Homo sapiens B2R960 – cDNA, FLJ94230, highly similar to Homo sapiens thioredoxin-like 1 (TXNL1), mRNA

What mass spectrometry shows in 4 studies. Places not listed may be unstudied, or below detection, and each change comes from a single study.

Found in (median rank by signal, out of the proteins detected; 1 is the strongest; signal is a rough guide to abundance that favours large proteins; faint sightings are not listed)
* hTERT-BJ-5ta fibroblasts | no. 620 of 2300 (1 study)
* gingival fibroblasts (Homo sapiens with Human alphaherpesvirus 1) | no. 1100 of 5200 (1 study)
* T2 cells | no. 1600 of 4700 (1 study)
* craniopharyngioma | no. 2000 of 5300 (1 study)